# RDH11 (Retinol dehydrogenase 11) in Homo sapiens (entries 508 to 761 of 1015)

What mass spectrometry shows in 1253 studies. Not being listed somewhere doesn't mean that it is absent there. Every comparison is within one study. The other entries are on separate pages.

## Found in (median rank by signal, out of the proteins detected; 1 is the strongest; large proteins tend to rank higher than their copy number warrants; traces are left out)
MD55A3 cells — #2500 of 7700 (1 study)
myocardium — #2300 of 6000 (1 study)
VM-Cub-1 cells — #1400 of 2400 (1 study)
H460 cells — #2000 of 4800 (2 studies, 1500 to 2500)
temporal lobe — #1800 of 3800 (1 study)
epidermis — #1300 of 2100 (2 studies, 1100 to 1500)
acute myeloid leukemia cells — #1900 of 4300 (1 study)
lung tumor — #2000 of 4700 (5 studies, 1500 to 3500)
iPSC-derived podocytes — #1700 of 3400 (1 study)
NBL-S cells — #1800 of 3900 (1 study)
HMy2.C1R cells — #2600 of 7700 (1 study)
A1847 cells — #2000 of 4400 (1 study)
bile duct — #2000 of 4600 (1 study)
RERF-LC-KJ cells — #1700 of 3300 (1 study)
leukemic stem/progenitor cells — #2600 of 7800 (1 study)
colon mucosa — #1900 of 4200 (3 studies, 1600 to 2200)
NB1 cells — #2700 of 8300 (2 studies, 2100 to 3300)
jejunal mucosa — #2400 of 6400 (1 study)
urothelial tumor cells — #1800 of 3700 (1 study)
cortical neurons — #1400 of 2200 (1 study)
CHLA-266 cells — #1600 of 2700 (1 study)
chronic lymphocytic leukemia cells — #1800 of 3800 (3 studies, 1200 to 2600)
NALM-6 cells — #2700 of 8100 (1 study)
NT2-D1 cells — #2100 of 4800 (1 study)
T2 cells — #2100 of 4700 (1 study)
HCT-15 cells — #2200 of 5400 (1 study)
IMR-32 cells — #1700 of 3200 (1 study)
kidney organoids — #1900 of 3800 (2 studies, 1400 to 2300)
SNU-C5 cells — #2700 of 8000 (1 study)
CA1 region of hippocampus — #2200 of 5300 (1 study)
cardiac organoids — #2200 of 5200 (2 studies, 1500 to 2800)
RKO cells — #2200 of 5600 (8 studies, middle half 2100 to 2800)
AML cells — #2300 of 5800 (4 studies, 1600 to 3600)
trophoblast stem cells — #2200 of 5200 (2 studies)
dermal lymphatic endothelial cells — #2100 of 4600 (1 study)
LM3 cells — #2200 of 5300 (1 study)
ME-1 cells — #2300 of 5800 (1 study)
ECRF24 cells — #1700 of 3300 (1 study)
occipital cortex — #1900 of 3800 (1 study)
ovarian clear cell carcinoma cells — #2400 of 6100 (1 study)
LS1034 cells — #2700 of 7900 (1 study)
RT-112 cells — #1600 of 2600 (1 study)
myoblasts — #1600 of 2700 (2 studies, 1200 to 2000)
SET-2 cells — #2400 of 5900 (1 study)
QBI-293 cells — #2600 of 7000 (1 study)
parietal cortex — #1900 of 3700 (1 study)
THP-1 macrophages — #2200 of 4900 (7 studies, 1200 to 3100)
2102Ep cells — #1800 of 3200 (1 study)
RCC4 cells — #2500 of 6300 (1 study)
oral squamous cell carcinoma — #2100 of 4600 (1 study)
pancreatic cancer cell lines — #1800 of 3500 (1 study)
activated CD4+ T cells — #1800 of 3400 (1 study)
endothelial cells — #2100 of 4300 (1 study)
coronary artery smooth muscle cells — #1900 of 3600 (2 studies, 1700 to 2100)
perirhinal cortex — #2200 of 4900 (1 study)
HSB-2 cells — #1800 of 3300 (1 study)
A549 cells (Homo sapiens with Severe acute respiratory syndrome coronavirus 2) — #2000 of 4100 (4 studies, 1400 to 2700)
adipocytes — #1900 of 3700 (2 studies, 1200 to 2600)
frontal cortex — #2000 of 4100 (3 studies, 1700 to 2800)
Ewing sarcoma xenograft tumors (Homo sapiens with Mus musculus) — #2400 of 5600 (1 study)
Hs 766T cells — #1700 of 2700 (1 study)
A375R cells — #2400 of 5600 (1 study)
cancer cell lines — #2700 of 6900 (2 studies, 2500 to 2800)
neural stem cell spheroids — #1600 of 2600 (1 study)
KG-1 cells — #2500 of 6000 (1 study)
JeKo-1 cells — #2400 of 5500 (1 study)
MV4-11 cells — #2700 of 7000 (4 studies, 1600 to 3400)
BJ-5ta cells — #2600 of 6400 (1 study)
HK-2 cells (Homo sapiens with Severe acute respiratory syndrome coronavirus 2) — #2100 of 4300 (1 study)
THP-1 macrophages (Homo sapiens with Vaccinia virus) — #2800 of 7200 (1 study)
podocytes — #1800 of 2900 (1 study)
naive pluripotent stem cells — #2100 of 4300 (1 study)
mobilized peripheral blood CD34+ cells — #3000 of 8300 (1 study)
OPM-2 cells — #2900 of 8100 (1 study)
A549-hACE2 cells — #2700 of 6700 (1 study)
fibroblastic foci — #1700 of 2700 (1 study)
Mono-Mac-6 cells — #2500 of 6000 (1 study)
OE19 cells — #1900 of 3200 (1 study)
OCI-Ly1 cells — #2900 of 7900 (1 study)
stratum corneum — #2000 of 3500 (1 study)
MOLT-4 cells — #2500 of 5600 (2 studies, 2300 to 2600)
triple-negative breast cancer cells — #1600 of 2300 (1 study)
T-ALL cells — #2900 of 7500 (1 study)
KG-1a cells — #2600 of 6000 (1 study)
THP-1 cells — #2600 of 5900 (12 studies, middle half 1800 to 2900)
A549-hACE2 cells (Homo sapiens with Severe acute respiratory syndrome coronavirus 2) — #2700 of 6700 (1 study)
motor cortex — #1800 of 3000 (1 study)
colon — #2200 of 4400 (4 studies, 1900 to 2800)
esophagus — #2300 of 4600 (4 studies, 980 to 2800)
HPAC cells — #2600 of 6100 (1 study)
memory T cells — #2500 of 5500 (1 study)
CD8+ T cells — #1800 of 2800 (2 studies)
HEL92.1.7 cells — #2600 of 5800 (1 study)
HL-60 cells — #2500 of 5700 (3 studies, 1600 to 3000)
hippocampus — #2200 of 4200 (3 studies, 2000 to 2300)
bone marrow mesenchymal progenitor cells — #2000 of 3500 (1 study)
myoblasts (Homo sapiens with Zika virus) — #1900 of 3300 (1 study)
renal proximal tubular epithelial cells (Homo sapiens with BK polyomavirus) — #2900 of 7500 (1 study)
Expi293F cells — #2000 of 3400 (1 study)
adipose-derived stem cells — #1900 of 3100 (1 study)
P12-ICHIKAWA cells — #2000 of 3300 (1 study)
ALL-SIL cells — #2000 of 3300 (1 study)
blastocyst — #2600 of 5800 (1 study)
AsPC-1 cells — #2500 of 5300 (2 studies, 1900 to 3100)
intermediate monocytes — #2200 of 4100 (1 study)
renal proximal tubular epithelial cells — #3000 of 7500 (1 study)
blood neutrophils — #2200 of 4100 (6 studies, 1300 to 3300)
SK-N-SH cells (Homo sapiens with Japanese encephalitis virus) — #2000 of 3200 (1 study)
embryoid bodies — #2900 of 7200 (1 study)
KARPAS-45 cells — #2000 of 3400 (1 study)
epithelium overlying fibroblastic foci — #1700 of 2500 (1 study)
SiHa cells (Homo sapiens with Human papillomavirus type 16) — #2200 of 3900 (1 study)
SW48 cells — #2000 of 3400 (1 study)
peripheral blood leukocytes — #2200 of 4100 (1 study)
CD4+CCR6+ T cells — #2500 of 5000 (1 study)
Kasumi-1 cells — #2500 of 5200 (2 studies, 2400 to 2600)
imBMEP-A cells — #2100 of 3500 (1 study)
colon goblet cells — #2900 of 6800 (1 study)
SK-N-SH cells — #2000 of 3300 (1 study)
midbrain organoids — #2300 of 4400 (2 studies, 1400 to 3300)
colon submucosa/wall — #1900 of 3000 (1 study)
left ventricle — #2900 of 6700 (2 studies, 1600 to 4200)
SK-N-SH cells (Homo sapiens with West Nile virus) — #2000 of 3200 (1 study)
medulla oblongata — #1900 of 2900 (1 study)
brainstem organoids — #1900 of 3000 (1 study)
tumor-associated macrophages — #2400 of 4700 (2 studies, 1300 to 3600)
mammary xenograft tumor (Homo sapiens with Mus musculus) — #3200 of 8100 (1 study)
circulating osteoprogenitor cells — #1900 of 2900 (1 study)
breast — #2800 of 5900 (3 studies, 1700 to 3200)
Purkinje cells — #2100 of 3400 (1 study)
RPTEC/TERT1 cells — #2300 of 4000 (1 study)
HFFF-TERT fibroblasts (Homo sapiens with Human betaherpesvirus 5) — #3000 of 7000 (2 studies, 2400 to 3600)
colon cancer cells — #2800 of 6100 (1 study)
brown adipocytes — #2000 of 3100 (1 study)
MM6 cells — #2800 of 5900 (1 study)
RPMI-8226 cells — #2900 of 6200 (2 studies, 2800 to 2900)
UT-7 cells — #2800 of 5900 (1 study)
HFF-1 cells (Homo sapiens with Monkeypox virus) — #2000 of 3000 (1 study)
iPSC-derived myoblasts — #2800 of 5700 (1 study)
honeycomb cyst airway — #2200 of 3500 (1 study)
QH cells — #2200 of 3500 (1 study)
HEL cells — #2700 of 5500 (1 study)
NCI-H1650 cells — #2100 of 3300 (1 study)
mesangial cells — #3100 of 6800 (1 study)
naive T cells — #2800 of 5400 (1 study)
glioblastoma tumor — #2100 of 3100 (1 study)
AC16 cells (Homo sapiens with Severe acute respiratory syndrome coronavirus 2) — #2500 of 4400 (1 study)
LP-1 cells — #3400 of 8100 (1 study)
femoral artery — #2300 of 3600 (1 study)
KMS-34 cells — #2600 of 4700 (1 study)
HEK293A cells — #2500 of 4400 (1 study)
UPMM3 cells — #2200 of 3200 (1 study)
ovarian carcinoma — #2600 of 4400 (1 study)
OVSAHO cells — #2700 of 5000 (1 study)
Flp-In 293 cells — #3400 of 7700 (1 study)
skull — #2800 of 5100 (1 study)
MKL-1 cells (Homo sapiens with Merkel cell polyomavirus) — #2400 of 3900 (1 study)
GP2d cells — #3100 of 6200 (1 study)
SD-1 cells — #3000 of 5700 (1 study)
ML-2 cells — #3000 of 5800 (1 study)
HFFF2 cells — #3200 of 6700 (1 study)
meibomian gland carcinoma cells — #2400 of 3800 (1 study)
neutrophils — #2400 of 3800 (2 studies, 1500 to 3300)
paraganglioma — #2300 of 3500 (1 study)
Caki-2 cells — #2300 of 3300 (1 study)
tonsil — #2800 of 5000 (1 study)
urothelial tumoroids — #2500 of 3800 (1 study)
kidney tubulointerstitium — #3300 of 6800 (1 study)
TIG-3 cells — #3300 of 6700 (1 study)
MCF7 and T47D cells — #3500 of 7400 (1 study)
heart — #2700 of 4300 (2 studies, 2400 to 3000)
THP-1 cells (Homo sapiens with Semliki Forest virus) — #2900 of 4900 (1 study)
LM2 cells — #3600 of 7400 (1 study)
OCI-AML3 cells — #2700 of 4300 (3 studies, 2100 to 3700)
endometrium — #2600 of 4000 (1 study)
vertebra — #3200 of 5700 (1 study)
fibroblasts (Homo sapiens with human cytomegalovirus) — #3400 of 6600 (1 study)
right atrial appendage — #2700 of 3900 (1 study)
choroid plexus organoids — #3400 of 6300 (1 study)
RS4;11 cells — #3200 of 5800 (1 study)
HFFF2 cells (Homo sapiens with Human betaherpesvirus 5) — #3500 of 6800 (1 study)
NB4 cells — #3000 of 4900 (2 studies, 2600 to 3400)
SIG-M5 cells — #3300 of 5800 (1 study)
OCI-AML2 cells — #3100 of 5200 (2 studies, 2500 to 3700)
dental pulp stem cells — #2900 of 4400 (1 study)
MM.1S cells — #3500 of 6400 (4 studies, 3000 to 4000)
1BR3-hTERT cells — #3800 of 7400 (1 study)
left atrium — #3200 of 5300 (1 study)
EOL-1 cells — #3400 of 5900 (1 study)
pelvis — #3300 of 5400 (1 study)
transplanted colon organoids — #3000 of 4700 (1 study)
right atrium — #3200 of 5200 (2 studies, 3200 to 3300)
colorectal adenoma — #3200 of 5200 (2 studies, 2900 to 3500)
heart left ventricle — #3700 of 6800 (2 studies, 3200 to 4200)
A-498 cells — #3900 of 7400 (1 study)
interventricular septum — #3400 of 5400 (1 study)
synovial membrane — #3800 of 7000 (1 study)
fibroblasts (Homo sapiens with Murine respirovirus) — #4000 of 7300 (1 study)
SEM cells — #4200 of 8100 (1 study)
OCI-AML5 cells — #3800 of 5900 (1 study)
pelvis bone marrow — #3700 of 5500 (1 study)
vertebra bone marrow — #3700 of 5400 (1 study)
PL-21 cells — #3900 of 5700 (1 study)
PLB-985 cells — #4000 of 5900 (1 study)
SKM-1 cells — #4100 of 6000 (1 study)
RC-K8 cells — #4900 of 7800 (1 study)
JJN-3 cells — #5100 of 8400 (1 study)
KBM-7 cells — #5100 of 7500 (1 study)
NCI-H929 cells — #5600 of 8500 (1 study)

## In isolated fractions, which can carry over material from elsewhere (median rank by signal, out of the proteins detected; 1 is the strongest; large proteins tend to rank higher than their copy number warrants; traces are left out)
HEK293T cells, REEP5-positive ER membrane vesicles — #68 of 3700 (1 study)
retinal pigment epithelium, mitochondria-enriched fraction — #140 of 4100 (1 study)
retina, RIPA buffer extract — #140 of 4600 (1 study)
lung adenocarcinoma cell lines, membranes — #140 of 2200 (1 study)
HEK293T cells, SEC61b-positive ER membrane vesicles — #130 of 1700 (1 study)
SHEP21N cells, membranes — #230 of 3200 (1 study)
PNT2 cells, membranes — #240 of 3000 (1 study)
blood plasma, extracellular vesicles — #240 of 2700 (2 studies, 86 to 400)
ARPE-19 cells, late endosomes — #250 of 2400 (1 study)
angular gyrus, sarkosyl-insoluble fraction — #440 of 7500 (1 study)
NGP cells, plasma membrane — #380 of 5500 (1 study)
T128 cells, cell surface — #300 of 2800 (1 study)
induced pluripotent stem cells, mitochondria-enriched membranes — #350 of 3300 (1 study)
IMR-90 cells, insoluble fraction — #550 of 7300 (1 study)
neuroblastoma xenograft, plasma membrane — #420 of 4300 (1 study)
IMR-5 cells, plasma membrane — #440 of 4500 (1 study)
umbilical vein endothelial cells, mitochondria — #350 of 2900 (1 study)
SUM159PT cells, lipid droplets — #160 of 620 (1 study)
A549 cells, early endosomes (Homo sapiens with Influenza A virus) — #580 of 7400 (1 study)
rhabdomyosarcoma cells, membranes — #450 of 4500 (1 study)
liver, microsomes — #420 of 3800 (1 study)
NB-EBC1 cells, plasma membrane — #480 of 5000 (1 study)
NLF cells, plasma membrane — #450 of 4300 (1 study)
lung, extracellular vesicles — #300 of 1800 (1 study)
Kelly cells, plasma membrane — #400 of 3400 (1 study)
HCT116 cells, nucleus — #490 of 4700 (1 study)
NBL-S cells, plasma membrane — #510 of 4800 (1 study)
A549 cells, late endosomes (Homo sapiens with Influenza A virus) — #630 of 7200 (1 study)
U2OS cells, mitochondria-enriched membranes — #460 of 3900 (1 study)
SH-SY5Y cells, plasma membrane — #510 of 4600 (1 study)
HCT116 cells, membranes — #370 of 2400 (1 study)
kidney tubulointerstitium, cellular fraction — #340 of 2000 (1 study)
K562 cells, mitochondria insoluble fraction — #400 of 2700 (1 study)
U2OS cells, mitochondrial membranes — #470 of 3600 (1 study)
MRC-5 cells, membranes — #420 of 2800 (1 study)
MDA-MB-231 cells, membranes — #520 of 4300 (1 study)
myoblasts, membranes — #440 of 3000 (1 study)
umbilical vein endothelial cells, mitochondria (Homo sapiens with Acinetobacter baumannii) — #410 of 2600 (1 study)
THP-1 macrophages, lipid droplets — #320 of 1600 (1 study)
fetal cortex cerebroids, insoluble extracellular matrix fraction — #410 of 2500 (1 study)
glomerulus, cellular fraction — #400 of 2300 (1 study)
N/TERT keratinocytes, cell surface — #460 of 2800 (1 study)
SK-N-AS cells, plasma membrane — #590 of 4400 (1 study)
HEK293T cells, microsomes — #730 of 6400 (1 study)
PC-3 cells, membranes — #620 of 4600 (1 study)